# BT_1923, O-acetylhomoserine (Thiol)-lyase, Bacteroides thetaiotaomicron

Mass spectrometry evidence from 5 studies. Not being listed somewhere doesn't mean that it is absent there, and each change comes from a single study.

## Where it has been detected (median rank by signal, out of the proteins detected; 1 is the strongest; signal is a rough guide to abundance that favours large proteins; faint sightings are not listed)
* cultured cells (Bacteroides thetaiotaomicron with Agathobacter rectalis); no. 320 of 2000 (1 study)
* cultured cells; no. 350 of 1900 (4 studies, 300 to 370)

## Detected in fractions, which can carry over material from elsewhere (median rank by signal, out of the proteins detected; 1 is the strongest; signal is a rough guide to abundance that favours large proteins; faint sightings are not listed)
* cultured cells, membranes; no. 810 of 3200 (1 study)

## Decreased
* egg-white protein vs glucose as sole carbon source, in Bacteroides thetaiotaomicron VPI-5482 cultures in minimal medium: 2.1x (n=3)
* mucin vs glucose as sole carbon source, in Bacteroides thetaiotaomicron VPI-5482 cultures in minimal medium: 2.2x (n=3)
* soy protein vs glucose as sole carbon source, in Bacteroides thetaiotaomicron VPI-5482 cultures in minimal medium: 1.9x (n=3)
* rokA (glucokinase) deletion vs wild type, in whole cells of Bacteroides thetaiotaomicron VPI-5482: 2.1x (n=5)
* rokA deletion in ppGpp0 background vs ppGpp0 alone, in whole cells of Bacteroides thetaiotaomicron VPI-5482: 1.9x (n=6)